**HS1BP3 (HCLS1-binding protein 3), Homo sapiens (entries 1 to 204 of 614)**

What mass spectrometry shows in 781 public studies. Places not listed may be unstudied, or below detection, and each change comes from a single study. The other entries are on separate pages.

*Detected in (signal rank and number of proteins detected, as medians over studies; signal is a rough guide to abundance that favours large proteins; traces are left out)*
  kidney tubules [#680 of 5000 (1 study)]
  vertebra bone marrow [#950 of 5400 (1 study)]
  cultured adipocytes [#1100 of 6000 (1 study)]
  sputum [#750 of 2600 (1 study)]
  A549-ACE2 cells (Homo sapiens with Severe acute respiratory syndrome-related coronavirus) [#1100 of 5700 (1 study)]
  VL-17A cells [#1200 of 6100 (1 study)]
  MNT-1 cells [#1300 of 5800 (2 studies, 940 to 1600)]
  EA.hy926 cells [#1500 of 7900 (2 studies, 1400 to 1600)]
  OCI cells [#910 of 2900 (1 study)]
  iPSC-derived retinal pigment epithelium [#1500 of 7600 (1 study)]
  HCA2 fibroblasts [#800 of 2000 (1 study)]
  RCC4 cells [#1400 of 6300 (1 study)]
  lung adenocarcinoma cells [#1600 of 7100 (2 studies, 1400 to 1800)]
  coronary artery endothelial cells [#1300 of 4700 (3 studies, 1200 to 2800)]
  HFFF-TERT fibroblasts (Homo sapiens with human cytomegalovirus) [#1400 of 5800 (1 study)]
  iPSC-derived microglia [#1300 of 4800 (4 studies, 1100 to 4100)]
  osteoblasts [#1600 of 7100 (1 study)]
  iPSC-derived macrophages [#1300 of 4500 (4 studies, 1100 to 1900)]
  microglia [#1600 of 7200 (1 study)]
  kidney tubulointerstitium [#1600 of 6800 (1 study)]
  pelvis [#1400 of 5400 (1 study)]
  pelvis bone marrow [#1500 of 5500 (1 study)]
  kidney [#1200 of 3600 (6 studies, 910 to 2000)]
  lentoid bodies [#1900 of 8700 (1 study)]
  SGBS preadipocytes [#1000 of 2600 (1 study)]
  MEL202 R625G-DEG cells [#1800 of 7900 (1 study)]
  gingival fibroblasts (Homo sapiens with Human alphaherpesvirus 1) [#1500 of 5200 (1 study)]
  adrenal gland [#1700 of 6300 (3 studies, 1500 to 1900)]
  monocyte-derived macrophages [#1500 of 5000 (8 studies, middle half 1300 to 2000)]
  EBC-1 cells [#1800 of 7100 (1 study)]
  head and neck squamous cell carcinoma tumor [#2100 of 9200 (1 study)]
  NB1 cells [#2000 of 8300 (2 studies, 1700 to 2300)]
  K029A cells [#1800 of 6600 (1 study)]
  vertebra [#1700 of 5700 (1 study)]
  melanoma [#1900 of 7300 (3 studies, 1700 to 3100)]
  skull bone marrow [#1500 of 4300 (1 study)]
  pancreatic cancer cell lines [#1300 of 3500 (1 study)]
  LNCaP AI cells [#1900 of 6700 (1 study)]
  MelJuSo cells [#1900 of 6700 (1 study)]
  H1299 cells [#2000 of 7300 (3 studies, 1800 to 5100)]
  COR-L24 cells [#2100 of 8500 (1 study)]
  tumor-associated macrophages [#1600 of 4700 (2 studies, 1400 to 1800)]
  fibroblasts (Homo sapiens with human cytomegalovirus) [#1900 of 6600 (1 study)]
  substantia nigra [#1600 of 5000 (2 studies, 1300 to 1900)]
  Tig120 fibroblasts [#1400 of 3500 (1 study)]
  leukemic stem/progenitor cells [#2100 of 7800 (1 study)]
  cardiac endothelial cells [#2100 of 8400 (1 study)]
  circulating osteoprogenitor cells [#1200 of 2900 (1 study)]
  jejunal mucosa [#1900 of 6400 (1 study)]
  Hs 578T cells [#1700 of 5500 (1 study)]
  92-1 cells [#1300 of 2900 (1 study)]
  SK-HEP-1 cells [#1400 of 3600 (1 study)]
  limbal epithelial stem cells [#1500 of 4100 (1 study)]
  A549-hACE2 cells [#2000 of 6700 (1 study)]
  HFFF-TERT fibroblasts (Homo sapiens with Human betaherpesvirus 5) [#2000 of 7000 (2 studies, 1300 to 2800)]
  AMO-1 cells [#1800 of 5300 (1 study)]
  A549-hACE2 cells (Homo sapiens with Severe acute respiratory syndrome coronavirus 2) [#2000 of 6700 (1 study)]
  HEK293A cells [#1600 of 4400 (1 study)]
  prostate tumor orthograft (Homo sapiens with Mus musculus) [#1300 of 3000 (1 study)]
  OMM2.5 cells [#1400 of 3400 (1 study)]
  umbilical vein endothelial cells [#1900 of 5900 (3 studies, 1500 to 3900)]
  mature monocyte-derived dendritic cells (Homo sapiens with human herpesvirus 2) [#1500 of 3800 (1 study)]
  UPMM2 cells [#1400 of 3000 (1 study)]
  iPSC-derived myoblasts [#1900 of 5700 (1 study)]
  tonsil [#1800 of 5000 (1 study)]
  MD55A3 cells [#2200 of 7700 (1 study)]
  bronchial epithelial cells (Homo sapiens with Severe acute respiratory syndrome-related coronavirus) [#1900 of 5400 (1 study)]
  BEAS-2B cells [#1800 of 5100 (2 studies, 1300 to 2300)]
  adipose tissue mast cells [#1400 of 3000 (1 study)]
  lung microvascular endothelial cells [#1800 of 4600 (1 study)]
  pancreatic stroma [#1900 of 5300 (1 study)]
  kidney endothelial cells [#2400 of 8500 (1 study)]
  liver metastasis [#2200 of 7000 (1 study)]
  placenta barrier model [#2200 of 7000 (1 study)]
  lung endothelial cells [#2400 of 8500 (1 study)]
  A549 cells (Homo sapiens with Severe acute respiratory syndrome coronavirus 2) [#1800 of 4500 (3 studies, 1400 to 3300)]
  synovial fibroblasts [#1700 of 4100 (2 studies, 1200 to 2200)]
  cholangiocytes [#2300 of 7500 (1 study)]
  blood neutrophils [#1700 of 4000 (6 studies, 480 to 1900)]
  UPMM3 cells [#1500 of 3200 (1 study)]
  U2OS cells [#2100 of 6400 (15 studies, middle half 1700 to 3300)]
  MDA-MB-436 cells [#1100 of 1600 (1 study)]
  skin organoid epidermis [#2200 of 7100 (1 study)]
  KCNR cells [#2500 of 8700 (1 study)]
  pancreatic tumor [#2400 of 8200 (2 studies, 1900 to 2900)]
  brain microvascular endothelial cells [#1900 of 4900 (5 studies, 1500 to 2600)]
  UPMD2 cells [#1500 of 3200 (1 study)]
  endothelial colony forming cells [#2500 of 8300 (1 study)]
  KM12C cells [#2200 of 6800 (1 study)]
  choroid plexus organoids [#2200 of 6300 (1 study)]
  mature monocyte-derived dendritic cells [#1700 of 3800 (1 study)]
  U937 cells [#2000 of 5400 (6 studies, 790 to 4300)]
  lung tumor [#1900 of 4700 (5 studies, 1700 to 2400)]
  liver endothelial cells [#2500 of 8400 (1 study)]
  blood outgrowth endothelial cells [#2500 of 8300 (1 study)]
  macrophages [#1700 of 3600 (2 studies, 1600 to 1700)]
  NT2-D1 cells [#1900 of 4800 (1 study)]
  brain endothelial cells [#2500 of 8500 (1 study)]
  JHOC-5 cells [#2300 of 6900 (2 studies, 2200 to 2300)]
  skin mast cells [#1500 of 2900 (1 study)]
  NB4 cells [#1700 of 3800 (1 study)]
  mature monocyte-derived dendritic cells (Homo sapiens with human herpesvirus 1) [#1700 of 3800 (1 study)]
  A549 cells (Homo sapiens with Simian adenovirus Y25 with Severe acute respiratory syndrome coronavirus 2) [#2200 of 6400 (1 study)]
  melanoma tumor [#1500 of 2700 (1 study)]
  LS180 cells [#2900 of 11000 (1 study)]
  aortic endothelial cells [#2200 of 6100 (2 studies, 1900 to 2500)]
  epidermis of skin equivalent [#1700 of 3700 (1 study)]
  internal thoracic artery endothelial cells [#1500 of 3000 (1 study)]
  intestine [#1400 of 2600 (1 study)]
  pancreas [#2200 of 6200 (3 studies, 2200 to 3300)]
  U1 cells (Homo sapiens with Human immunodeficiency virus 1) [#2300 of 6400 (1 study)]
  MM.1S cells [#2200 of 5900 (7 studies, 820 to 4000)]
  carotid atherosclerotic plaque [#1900 of 4400 (1 study)]
  KM12SM cells [#2300 of 6700 (1 study)]
  bronchial epithelial cells [#2100 of 5500 (1 study)]
  mammary epithelial and breast cancer cell lines [#1900 of 4300 (1 study)]
  tear fluid [#1600 of 3100 (2 studies, 1200 to 2000)]
  B cells [#2000 of 4900 (2 studies, 960 to 3000)]
  LS1034 cells [#2500 of 7900 (1 study)]
  granulosa cells [#2200 of 5700 (1 study)]
  BT-474 cells [#2200 of 5800 (4 studies, 1800 to 3100)]
  QBI-293 cells [#2400 of 7000 (1 study)]
  medulloblastoma tumor [#2600 of 8300 (1 study)]
  BT-549 cells [#2400 of 7000 (3 studies, 2400 to 3300)]
  A375R cells [#2200 of 5600 (1 study)]
  dermal fibroblasts [#2200 of 5700 (8 studies, middle half 2000 to 2900)]
  colon [#1900 of 4400 (5 studies, 1600 to 3000)]
  lung [#2100 of 5300 (6 studies, 1700 to 2800)]
  monocyte-derived mature dendritic cells (Homo sapiens with Human alphaherpesvirus 2) [#1800 of 3900 (1 study)]
  IGROV1 cells [#2100 of 5200 (1 study)]
  Calu-3 cells (Homo sapiens with Severe acute respiratory syndrome coronavirus 2) [#2500 of 7500 (2 studies, 2200 to 2900)]
  exocrine pancreas [#2200 of 5800 (2 studies, 1900 to 2600)]
  SK-MEL-28 cells [#3100 of 11000 (1 study)]
  MAST109 cells [#2800 of 8700 (1 study)]
  dermis [#1500 of 2500 (2 studies, 1400 to 1600)]
  bone marrow mesenchymal stromal cells [#2300 of 5800 (1 study)]
  BT40 cells [#2000 of 4600 (1 study)]
  liver spheroids [#2300 of 5900 (1 study)]
  monocytes [#1800 of 3400 (2 studies, 1600 to 1900)]
  SaOS-2 cells [#2500 of 7000 (1 study)]
  colorectal cancer organoids [#2400 of 6300 (2 studies, 1700 to 3100)]
  heart left ventricle [#2500 of 6800 (2 studies, 2000 to 3000)]
  platelets [#1900 of 3800 (2 studies, 1500 to 2300)]
  colon submucosa/wall [#1700 of 3000 (1 study)]
  patient-derived tumoroids [#2500 of 6600 (1 study)]
  HCT-15 cells [#2300 of 5900 (2 studies, 1400 to 3200)]
  ileum [#1800 of 3500 (1 study)]
  bronchoalveolar lavage fluid [#1700 of 3200 (2 studies, 1200 to 2200)]
  sperm [#2200 of 5000 (4 studies, 1500 to 2700)]
  kidney cortex [#2100 of 4600 (2 studies, 1800 to 2300)]
  urinary bladder [#2100 of 4600 (1 study)]
  A-498 cells [#2200 of 5300 (2 studies, 2000 to 2400)]
  MFM223 and MDA-MB-231 cells [#2600 of 6900 (1 study)]
  breast tumor [#2000 of 4100 (5 studies, 1700 to 2500)]
  HepAD38 cells [#2000 of 4400 (1 study)]
  pancreatic tumor epithelium [#1700 of 3200 (1 study)]
  NCI-H929 cells [#2800 of 8500 (1 study)]
  monocyte-derived mature dendritic cells [#1900 of 3900 (1 study)]
  aortic valve [#1900 of 3800 (1 study)]
  hCMEC/D3 cells [#2300 of 5500 (2 studies, 2000 to 2600)]
  1321N1 cells [#3200 of 11000 (1 study)]
  cerebral organoids [#2600 of 7200 (4 studies, 2100 to 3600)]
  endothelial cells [#2100 of 4300 (1 study)]
  SK-N-SH cells (Homo sapiens with Severe acute respiratory syndrome coronavirus 2) [#2100 of 4600 (1 study)]
  femoral artery [#1900 of 3600 (1 study)]
  right atrium [#2300 of 5200 (2 studies, 2100 to 2400)]
  cardiac fibroblasts [#2000 of 3900 (1 study)]
  U-87 MG cells [#2800 of 7900 (2 studies)]
  spleen [#1800 of 3200 (1 study)]
  paraganglioma [#1900 of 3500 (1 study)]
  skull [#2100 of 4200 (2 studies, 2000 to 2100)]
  A549 cells [#2600 of 6400 (25 studies, middle half 1900 to 2900)]
  pancreatic cancer cells [#2500 of 6300 (3 studies, 2100 to 2600)]
  Caco-2 cells (Homo sapiens with Severe acute respiratory syndrome coronavirus 2) [#2200 of 4900 (3 studies, 2100 to 2300)]
  SNU-423 cells [#2600 of 6600 (1 study)]
  SW480 cells [#2800 of 7900 (5 studies, 2500 to 4200)]
  liver [#2200 of 4800 (17 studies, middle half 2100 to 2500)]
  trigeminal ganglion [#1500 of 2300 (1 study)]
  monocyte-derived mature dendritic cells (Homo sapiens with Human alphaherpesvirus 1) [#2000 of 3900 (1 study)]
  bone marrow mesenchymal progenitor cells [#1900 of 3500 (1 study)]
  skin [#2200 of 4700 (5 studies, 1800 to 3400)]
  HepG2 cells [#2700 of 7000 (16 studies, middle half 2100 to 3300)]
  THP-1 macrophages (Homo sapiens with Vaccinia virus) [#2800 of 7200 (1 study)]
  Ramos cells [#2700 of 6800 (1 study)]
  peripheral blood mononuclear cells [#2600 of 6100 (4 studies, 1900 to 2800)]
  infrarenal aorta [#1600 of 2300 (1 study)]
  coronary artery smooth muscle cells [#1900 of 3400 (1 study)]
  Mast97 cells [#3100 of 8700 (1 study)]
  MDA-MB-415 cells [#2100 of 4000 (1 study)]
  JeKo-1 cells [#2400 of 5500 (1 study)]
  blood platelets [#2000 of 3700 (2 studies, 1900 to 2100)]
  double-positive cells [#2500 of 5800 (1 study)]
  A549 cells (Homo sapiens with Influenza A virus) [#2800 of 7100 (4 studies, 1800 to 4600)]
  cultured breast cell line [#2800 of 6900 (1 study)]
  rectal cancer [#2100 of 4000 (1 study)]
  LGG275 astrocytoma cells [#2400 of 5300 (1 study)]
  retinal pigment epithelium [#2800 of 7100 (1 study)]
  HBEC3-KT cells [#2300 of 4600 (1 study)]
  colon goblet cells [#2700 of 6800 (1 study)]
  stem cell-derived islets [#2300 of 4700 (1 study)]
  A431 cells [#3000 of 7900 (3 studies, 2800 to 4600)]
  pancreatic islets [#2400 of 5200 (2 studies, 2400 to 2500)]
  left atrium [#2400 of 5300 (1 study)]
  H460 cells [#2700 of 6500 (1 study)]